== TENT5C (Terminal nucleotidyltransferase 5C) in Homo sapiens [Q5VWP2] ==

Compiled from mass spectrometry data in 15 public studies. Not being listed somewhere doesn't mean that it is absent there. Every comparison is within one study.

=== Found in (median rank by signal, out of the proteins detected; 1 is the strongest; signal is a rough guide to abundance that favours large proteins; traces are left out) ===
- SEM cells | #400 of 8100 (1 study)
- BeWo b30 cells | #1200 of 4000 (1 study)
- vertebra bone marrow | #1500 of 5400 (1 study)
- pelvis bone marrow | #1700 of 5500 (1 study)
- midbrain organoids | #2400 of 6300 (1 study)
- skull bone marrow | #2800 of 4300 (1 study)
- bone marrow plasma cells | #3100 of 4900 (2 studies, 2200 to 4100)
- sperm | #4000 of 6800 (2 studies, 3200 to 4700)
- exocrine pancreas | #4500 of 6700 (1 study)
- MM.1S cells | #5100 of 8300 (1 study)
- JJN-3 cells | #5500 of 8400 (1 study)
- lymphoma cell lines | #6000 of 9100 (1 study)
- colorectal tumor | #6600 of 10000 (1 study)

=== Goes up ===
- polychromatophilic stage vs late basophilic stage, in FACS-sorted erythroid cells from in vitro differentiation of human CD34+ hematopoietic stem and progenitor cells: 2.9× (n=4)
- imatinib-resistant ImR vs parental K562, both drug-free, in human K562 chronic myeloid leukemia cells and their imatinib-resistant derivative ImR: 2.8× (n=4)

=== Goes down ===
- E14 (1 µM, 18 h) vs DMSO, in human MM.1S multiple myeloma cells: 1.6× (n=4)